**CLOCK chromatin pull-down from mouse lung at ZT1 compared with control IgG**

Adult C57BL/6N mouse lungs were collected at ZT1 and crosslinked. Sheared nuclear chromatin was then immunoprecipitated with an anti-CLOCK antibody or a non-specific IgG control. CLOCK heterodimerizes with BMAL1 to activate clock-controlled genes during the circadian cycle.

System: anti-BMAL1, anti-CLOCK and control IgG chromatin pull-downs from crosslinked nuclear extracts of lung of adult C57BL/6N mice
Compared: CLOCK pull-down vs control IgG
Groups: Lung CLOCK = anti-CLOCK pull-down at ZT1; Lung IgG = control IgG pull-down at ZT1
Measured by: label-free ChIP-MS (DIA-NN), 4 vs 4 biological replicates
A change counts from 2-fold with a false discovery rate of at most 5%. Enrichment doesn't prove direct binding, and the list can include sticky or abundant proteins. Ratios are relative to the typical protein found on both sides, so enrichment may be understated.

Of 1164 proteins tested, 22 were enriched.

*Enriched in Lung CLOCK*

| gene | description | factor |
| --- | --- | --- |
| Sfpq | Splicing factor, proline- and glutamine-rich | 4.7-fold |
| Esam | Endothelial cell-selective adhesion molecule | 3.9-fold |
| Nono | Non-POU domain-containing octamer-binding protein | 3.8-fold |
| Pspc1 | Paraspeckle component 1 | 3.6-fold |
| Rbm14 | RNA-binding protein 14 | 3.4-fold |
| Tjp1 | Tight junction protein 1 | 3.4-fold |
| Hnrnpul1 | Heterogeneous nuclear ribonucleoprotein U-like protein 1 | 3-fold |
| Afdn | Afadin | 2.6-fold |
| Ddx17 | Probable ATP-dependent RNA helicase DDX17 | 2.1-fold |

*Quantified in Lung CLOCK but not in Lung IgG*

| gene name | protein name | replicates detected |
| --- | --- | --- |
| Clock | Circadian locomoter output cycles protein kaput | 4/4 |
| Npas2 | Neuronal PAS domain-containing protein 2 | 4/4 |
| Bmal1 | Basic helix-loop-helix ARNT-like protein 1 | 4/4 |
| Cry1 | Cryptochrome-1 | 4/4 |
| Angptl2 | Angiopoietin-related protein 2 | 4/4 |
| Per1 | Period circadian protein homolog 1 | 4/4 |
| Dazap1 | DAZ-associated protein 1 | 4/4 |
| Cry2 | Cryptochrome-2 | 4/4 |
| Eppk1 | Epiplakin | 4/4 |
| Pcbd2 | Isoform of Q9CZL5, 4a-hydroxytetrahydrobiopterin dehydratase | 4/4 |
| Erbin | Erbin | 4/4 |
| Per2 | Isoform of O54943, Period circadian clock 2 | 4/4 |
| Pikfyve | 1-phosphatidylinositol 3-phosphate 5-kinase | 4/4 |

CLOCK, BMAL1, NPAS2, CRY1, CRY2 and PER1 were detected only in the CLOCK pull-down. The paraspeckle proteins SFPQ, NONO, PSPC1 and RBM14 are also enriched. Endothelial junction proteins such as ESAM, ZO-1 (TJP1) and afadin reflect the lung's dense vasculature and are unlikely to be direct chromatin partners.